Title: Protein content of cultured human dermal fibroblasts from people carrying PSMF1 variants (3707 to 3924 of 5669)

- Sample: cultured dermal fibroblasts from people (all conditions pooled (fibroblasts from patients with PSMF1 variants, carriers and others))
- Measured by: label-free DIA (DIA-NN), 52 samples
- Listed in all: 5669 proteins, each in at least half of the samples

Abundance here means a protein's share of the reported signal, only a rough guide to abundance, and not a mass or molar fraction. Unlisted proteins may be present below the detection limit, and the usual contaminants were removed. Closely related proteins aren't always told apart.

gene	protein_id	protein_name	share (ppm)	detected_in
RARRES2	Q99969	Retinoic acid receptor responder protein 2	23	47/52
PTP4A1	Q93096	Protein tyrosine phosphatase type IVA 1	23	52/52
PSMG3	Q9BT73	Proteasome assembly chaperone 3	23	52/52
TBC1D8B	Q0IIM8	TBC1 domain family member 8B	23	52/52
SPRYD7	Q5W111	SPRY domain-containing protein 7	23	52/52
ACADSB	P45954	Short/branched chain specific acyl-CoA dehydrogenase, mitochondrial	23	52/52
CLNS1A	P54105	Methylosome subunit pICln	23	51/52
VAMP4	O75379	Vesicle-associated membrane protein 4	23	49/52
GPN1	Q9HCN4	GPN-loop GTPase 1	23	52/52
RIGI	O95786	Antiviral innate immune response receptor RIG-I	23	52/52
RBM17	Q96I25	Splicing factor 45	23	52/52
PARP14	Q460N5	Protein mono-ADP-ribosyltransferase PARP14	23	52/52
ZC3H4	Q9UPT8	Zinc finger CCCH domain-containing protein 4	23	48/52
MICALL2	Q8IY33	MICAL-like protein 2	23	52/52
CYP27A1	Q02318	Sterol 26-hydroxylase, mitochondrial	23	50/52
PAPPA	Q13219	Pappalysin-1	23	47/52
AKT3	Q9Y243	RAC-gamma serine/threonine-protein kinase	23	52/52
LARP6	Q9BRS8	La-related protein 6	23	52/52
RPS6KB1	P23443	Ribosomal protein S6 kinase beta-1	23	52/52
CDK11B	P21127	Cyclin-dependent kinase 11B	23	52/52
NUBP2	Q9Y5Y2	Cytosolic Fe-S cluster assembly factor NUBP2	23	52/52
PRKCI	P41743	Protein kinase C iota type	23	52/52
TUSC3	Q13454	Dolichyl-diphosphooligosaccharide--protein glycosyltransferase subunit TUSC3	23	51/52
SEMA3C	Q99985	Semaphorin-3C	23	52/52
MRPS7	Q9Y2R9	Small ribosomal subunit protein uS7m	23	52/52
METTL13	Q8N6R0	eEF1A lysine and N-terminal methyltransferase	22	52/52
FCHSD1	Q86WN1	F-BAR and double SH3 domains protein 1	22	52/52
MROH1	Q8NDA8	Maestro heat-like repeat-containing protein family member 1	22	52/52
PATL1	Q86TB9	Protein PAT1 homolog 1	22	52/52
Mgu	P10746	Uroporphyrinogen-III synthase	22	52/52
SLC9A6	Q92581	Sodium/hydrogen exchanger 6	22	50/52
RORA	P35398	Nuclear receptor ROR-alpha	22	36/52
STMN2	Q93045	Stathmin-2	22	36/52
COMMD5	Q9GZQ3	COMM domain-containing protein 5	22	50/52
EMC10	Q5UCC4	ER membrane protein complex subunit 10	22	50/52
PCDHGB5	Q9Y5G0	Protocadherin gamma-B5	22	50/52
GULP1	Q9UBP9	PTB domain-containing engulfment adapter protein 1	22	52/52
MRPS2	Q9Y399	Small ribosomal subunit protein uS2m	22	52/52
MTIF3	Q9H2K0	Translation initiation factor IF-3, mitochondrial	22	43/52
NUP85	Q9BW27	Nuclear pore complex protein Nup85	22	52/52
STK38L	Q9Y2H1	Serine/threonine-protein kinase 38-like	22	52/52
DHPS	P49366	Deoxyhypusine synthase	22	51/52
CADM1	Q9BY67	Cell adhesion molecule 1	22	49/52
TST	Q16762	Thiosulfate sulfurtransferase	22	50/52
LPAR1	Q92633	Lysophosphatidic acid receptor 1	22	52/52
SGTB	Q96EQ0	Small glutamine-rich tetratricopeptide repeat-containing protein beta	22	52/52
FIP1L1	Q6UN15	Pre-mRNA 3'-end-processing factor FIP1	22	52/52
COX20	Q5RI15	Cytochrome c oxidase assembly protein COX20, mitochondrial	22	52/52
DAP3	P51398	Small ribosomal subunit protein mS29	22	52/52
HTATSF1	O43719	17S U2 SnRNP complex component HTATSF1	22	51/52
CLPB	Q9H078	Mitochondrial disaggregase	22	52/52
AHCYL2	Q96HN2	Adenosylhomocysteinase 3	22	52/52
BORCS6	Q96GS4	BLOC-1-related complex subunit 6	22	51/52
GALE	Q14376	UDP-glucose 4-epimerase	22	52/52
TP53BP2	Q13625	Apoptosis-stimulating of p53 protein 2	22	45/52
CPXM2	Q8N436	Inactive carboxypeptidase-like protein X2	22	48/52
STX8	Q9UNK0	Syntaxin-8	22	52/52
PGGT1B	P53609	Geranylgeranyl transferase type-1 subunit beta	22	52/52
TRMT10C	Q7L0Y3	tRNA methyltransferase 10 homolog C	22	52/52
IMP3	Q9NV31	U3 small nucleolar ribonucleoprotein protein IMP3	22	51/52
CP	P00450	Ceruloplasmin	22	52/52
ASCC1	Q8N9N2	Activating signal cointegrator 1 complex subunit 1	22	52/52
CLIP2	Q9UDT6	CAP-Gly domain-containing linker protein 2	22	52/52
PRKAG2	Q9UGJ0	5'-AMP-activated protein kinase subunit gamma-2	22	52/52
ZFYVE1	Q9HBF4	Zinc finger FYVE domain-containing protein 1	22	52/52
GSK3A	P49840	Glycogen synthase kinase-3 alpha	22	52/52
OCC1	Q8TAD7	Overexpressed in colon carcinoma 1 protein	22	51/52
TMOD2	Q9NZR1	Tropomodulin-2	22	52/52
NTM	Q9P121	Neurotrimin	22	45/52
SLC38A2	Q96QD8	Sodium-coupled neutral amino acid symporter 2	22	51/52
NRBP2	Q9NSY0	Nuclear receptor-binding protein 2	22	52/52
NIP7	Q9Y221	60S ribosome subunit biogenesis protein NIP7 homolog	22	49/52
RRM1	P23921	Ribonucleoside-diphosphate reductase large subunit	22	52/52
TMEM222	Q9H0R3	Transmembrane protein 222	22	51/52
SH3PXD2A	Q5TCZ1	SH3 and PX domain-containing protein 2A	22	52/52
DNAAF10	Q96MX6	Dynein axonemal assembly factor 10	22	52/52
TAOK1	Q7L7X3	Serine/threonine-protein kinase TAO1	22	52/52
EFHD1	Q9BUP0	EF-hand domain-containing protein D1	22	40/52
HABP4	Q5JVS0	Intracellular hyaluronan-binding protein 4	22	52/52
KIF16B	Q96L93	Kinesin-like protein KIF16B	22	51/52
CCDC43	Q96MW1	Coiled-coil domain-containing protein 43	22	52/52
ADARB1	P78563	Double-stranded RNA-specific editase 1	22	52/52
SUGP2	Q8IX01	SURP and G-patch domain-containing protein 2	22	52/52
NELFCD	Q8IXH7	Negative elongation factor C/D	22	51/52
SUMF1	Q8NBK3	Formylglycine-generating enzyme	22	52/52
PSMF1	Q92530	Proteasome inhibitor PI31 subunit	22	44/52
UBQLN2	Q9UHD9	Ubiquilin-2	22	52/52
XIRP2	A4UGR9	Xin actin-binding repeat-containing protein 2	22	52/52
FZD1	Q9UP38	Frizzled-1	22	51/52
CORO7	P57737	Coronin-7	22	52/52
TRAPPC6B	Q86SZ2	Trafficking protein particle complex subunit 6B	22	52/52
DDX50	Q9BQ39	ATP-dependent RNA helicase DDX50	22	52/52
ZC3H7B	Q9UGR2	Zinc finger CCCH domain-containing protein 7B	22	52/52
OXA1L	Q15070	Mitochondrial inner membrane protein OXA1L	22	52/52
ARL6	Q9H0F7	ADP-ribosylation factor-like protein 6	22	52/52
HELZ	P42694	Probable helicase with zinc finger domain	22	51/52
TPRKB	Q9Y3C4	EKC/KEOPS complex subunit TPRKB	22	52/52
NSMAF	Q92636	Protein FAN	22	52/52
HMGN4	O00479	High mobility group nucleosome-binding domain-containing protein 4	22	52/52
SMYD5	Q6GMV2	Protein-lysine N-trimethyltransferase SMYD5	22	52/52
MARVELD1	Q9BSK0	MARVEL domain-containing protein 1	22	50/52
CPNE2	Q96FN4	Copine-2	22	52/52
SPG21	Q9NZD8	Maspardin	22	52/52
MRPS16	Q9Y3D3	Small ribosomal subunit protein bS16m	22	46/52
KCNA4	P22459	Potassium voltage-gated channel subfamily A member 4	22	38/52
EML1	O00423	Echinoderm microtubule-associated protein-like 1	21	52/52
MRPS22	P82650	Small ribosomal subunit protein mS22	21	52/52
MRPL46	Q9H2W6	Large ribosomal subunit protein mL46	21	52/52
BNIP2	Q12982	BCL2/adenovirus E1B 19 kDa protein-interacting protein 2	21	52/52
IMPACT	Q9P2X3	Protein IMPACT	21	52/52
SMARCD2	Q92925	SWI/SNF-related matrix-associated actin-dependent regulator of chromatin subfamily D member 2	21	52/52
IVNS1ABP	Q9Y6Y0	Influenza virus NS1A-binding protein	21	48/52
VCPIP1	Q96JH7	Deubiquitinating protein VCPIP1	21	52/52
EPN2	O95208	Epsin-2	21	52/52
MSRA	Q9UJ68	Mitochondrial peptide methionine sulfoxide reductase	21	52/52
COX5B	P10606	Cytochrome c oxidase subunit 5B, mitochondrial	21	49/52
ILKAP	Q9H0C8	Integrin-linked kinase-associated serine/threonine phosphatase 2C	21	52/52
RAD21	O60216	Double-strand-break repair protein rad21 homolog	21	52/52
ASPSCR1	Q9BZE9	Tether containing UBX domain for GLUT4	21	52/52
RTF2	Q9BY42	Replication termination factor 2	21	52/52
IFT80	Q9P2H3	Intraflagellar transport protein 80 homolog	21	49/52
LAS1L	Q9Y4W2	Ribosomal biogenesis protein LAS1L	21	52/52
ANXA8L1	Q5VT79	Annexin A8-like protein 1	21	51/52
DNASE1L1	P49184	Deoxyribonuclease-1-like 1	21	37/52
DNM3	Q9UQ16	Dynamin-3	21	51/52
DYNC1I1	O14576	Cytoplasmic dynein 1 intermediate chain 1	21	49/52
CD99L2	Q8TCZ2	CD99 antigen-like protein 2	21	52/52
PNN	Q9H307	Pinin	21	52/52
TRIM26	Q12899	Tripartite motif-containing protein 26	21	52/52
PLXNB1	O43157	Plexin-B1	21	52/52
EMILIN2	Q9BXX0	EMILIN-2	21	48/52
ATPAF1	Q5TC12	ATP synthase mitochondrial F1 complex assembly factor 1	21	51/52
MAN1B1	Q9UKM7	Endoplasmic reticulum mannosyl-oligosaccharide 1,2-alpha-mannosidase	21	52/52
MIA2	Q96PC5	Melanoma inhibitory activity protein 2	21	52/52
LIX1L	Q8IVB5	LIX1-like protein	21	52/52
SLC30A9	Q6PML9	Proton-coupled zinc antiporter SLC30A9, mitochondrial	21	51/52
BBS4	Q96RK4	BBSome complex member BBS4	21	52/52
DDX10	Q13206	Probable ATP-dependent RNA helicase DDX10	21	50/52
COX7A2	P14406	Cytochrome c oxidase subunit 7A2, mitochondrial	21	51/52
PGAM5	Q96HS1	Serine/threonine-protein phosphatase PGAM5, mitochondrial	21	52/52
STS	P08842	Steryl-sulfatase	21	52/52
MTREX	P42285	Exosome RNA helicase MTR4	21	52/52
PCDH18	Q9HCL0	Protocadherin-18	21	52/52
UBE4B	O95155	Ubiquitin conjugation factor E4 B	21	52/52
COBLL1	Q53SF7	Cordon-bleu protein-like 1	21	51/52
FITM2	Q8N6M3	Acyl-coenzyme A diphosphatase FITM2	21	52/52
CTDSP1	Q9GZU7	Carboxy-terminal domain RNA polymerase II polypeptide A small phosphatase 1	21	52/52
CHUK	O15111	Inhibitor of nuclear factor kappa-B kinase subunit alpha	21	52/52
DIPK2A	Q8NDZ4	Divergent protein kinase domain 2A	21	52/52
OGFOD3	Q6PK18	2-oxoglutarate and iron-dependent oxygenase domain-containing protein 3	21	52/52
CAPN6	Q9Y6Q1	Calpain-6	21	45/52
USP4	Q13107	Ubiquitin carboxyl-terminal hydrolase 4	21	52/52
CDK7	P50613	Cyclin-dependent kinase 7	21	51/52
KLC4	Q9NSK0	Kinesin light chain 4	21	52/52
BLOC1S6	Q9UL45	Biogenesis of lysosome-related organelles complex 1 subunit 6	21	50/52
CROT	Q9UKG9	Peroxisomal carnitine O-octanoyltransferase	21	50/52
NLRX1	Q86UT6	NLR family member X1	21	52/52
SCFD2	Q8WU76	Sec1 family domain-containing protein 2	21	52/52
TSFM	P43897	Elongation factor Ts, mitochondrial	21	52/52
ADAM17	P78536	Disintegrin and metalloproteinase domain-containing protein 17	21	52/52
MRPL1	Q9BYD6	Large ribosomal subunit protein uL1m	21	52/52
ENPP4	Q9Y6X5	Bis(5'-adenosyl)-triphosphatase ENPP4	21	47/52
COG3	Q96JB2	Conserved oligomeric Golgi complex subunit 3	21	52/52
RBKS	Q9H477	Ribokinase	21	52/52
RIPK2	O43353	Receptor-interacting serine/threonine-protein kinase 2	21	48/52
ANAPC7	Q9UJX3	Anaphase-promoting complex subunit 7	21	52/52
YTHDC2	Q9H6S0	3'-5' RNA helicase YTHDC2	21	52/52
ABCB7	O75027	Iron-sulfur clusters transporter ABCB7, mitochondrial	21	52/52
EIF2AK4	Q9P2K8	eIF-2-alpha kinase GCN2	21	52/52
THG1L	Q9NWX6	Probable tRNA(His) guanylyltransferase	21	51/52
PSG5	Q15238	Pregnancy-specific beta-1-glycoprotein 5	21	48/52
TMEM115	Q12893	Transmembrane protein 115	21	52/52
MEST	Q5EB52	Mesoderm-specific transcript homolog protein	21	43/52
ALDH3B1	P43353	Aldehyde dehydrogenase family 3 member B1	21	50/52
ADAMTS5	Q9UNA0	A disintegrin and metalloproteinase with thrombospondin motifs 5	21	52/52
YME1L1	Q96TA2	ATP-dependent zinc metalloprotease YME1L1	21	52/52
SAMD4B	Q5PRF9	Protein Smaug homolog 2	21	52/52
FPGT	O14772	Fucose-1-phosphate guanylyltransferase	21	51/52
DIPK1A	Q5T7M9	Divergent protein kinase domain 1A	21	51/52
WDR5	P61964	WD repeat-containing protein 5	21	52/52
FNBP1L	Q5T0N5	Formin-binding protein 1-like	21	52/52
NBEA	Q8NFP9	Neurobeachin	21	52/52
CUTA	O60888	Protein CutA	21	50/52
MALT1	Q9UDY8	Mucosa-associated lymphoid tissue lymphoma translocation protein 1	21	52/52
LTN1	O94822	E3 ubiquitin-protein ligase listerin	20	52/52
MTMR9	Q96QG7	Myotubularin-related protein 9	20	52/52
DERPC	P0CG12	Decreased expression in renal and prostate cancer protein	20	47/52
BAG5	Q9UL15	BAG family molecular chaperone regulator 5	20	52/52
GYG2	O15488	Glycogenin-2	20	27/52
ZDHHC3	Q9NYG2	Palmitoyltransferase ZDHHC3	20	47/52
NKIRAS1	Q9NYS0	NF-kappa-B inhibitor-interacting Ras-like protein 1	20	52/52
UBXN7	O94888	UBX domain-containing protein 7	20	52/52
DOCK11	Q5JSL3	Dedicator of cytokinesis protein 11	20	52/52
NXF1	Q9UBU9	Nuclear RNA export factor 1	20	52/52
AMDHD2	Q9Y303	N-acetylglucosamine-6-phosphate deacetylase	20	52/52
CNOT10	Q9H9A5	CCR4-NOT transcription complex subunit 10	20	52/52
UBE2J1	Q9Y385	Ubiquitin-conjugating enzyme E2 J1	20	52/52
COG7	P83436	Conserved oligomeric Golgi complex subunit 7	20	52/52
SUPT4H1	P63272	Transcription elongation factor SPT4	20	51/52
LBR	Q14739	Delta(14)-sterol reductase LBR	20	52/52
FAF1	Q9UNN5	FAS-associated factor 1	20	52/52
MAP2	P11137	Microtubule-associated protein 2	20	46/52
FYTTD1	Q96QD9	UAP56-interacting factor	20	52/52
FCHO2	Q0JRZ9	F-BAR domain only protein 2	20	52/52
USE1	Q9NZ43	Vesicle transport protein USE1	20	52/52
RICTOR	Q6R327	Rapamycin-insensitive companion of mTOR	20	52/52
POLR2M	P0CAP2	DNA-directed RNA polymerase II subunit GRINL1A	20	45/52
MRPL27	Q9P0M9	Large ribosomal subunit protein bL27m	20	48/52
FBXL20	Q96IG2	F-box/LRR-repeat protein 20	20	52/52
PAFAH1B3	Q15102	Platelet-activating factor acetylhydrolase IB subunit alpha1	20	52/52
SLC8A1	P32418	Sodium/calcium exchanger 1	20	52/52
MRPL3	P09001	Large ribosomal subunit protein uL3m	20	51/52
PLSCR1	O15162	Phospholipid scramblase 1	20	45/52
HSD17B6	O14756	17-beta-hydroxysteroid dehydrogenase type 6	20	41/52
FYCO1	Q9BQS8	FYVE and coiled-coil domain-containing protein 1	20	52/52
TMEM87B	Q96K49	Transmembrane protein 87B	20	52/52
MRPL17	Q9NRX2	Large ribosomal subunit protein bL17m	20	52/52
COMMD3	Q9UBI1	COMM domain-containing protein 3	20	51/52